PTRH2 (Peptidyl-tRNA hydrolase 2, mitochondrial) in Felis catus

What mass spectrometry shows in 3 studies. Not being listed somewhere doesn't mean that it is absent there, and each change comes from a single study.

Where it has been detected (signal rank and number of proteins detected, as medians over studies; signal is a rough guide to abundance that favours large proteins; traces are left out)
skeletal muscle: #1400 of 2100 (1 study)
renal cortex: #1700 of 2600 (1 study)
oocytes: #1900 of 3200 (1 study)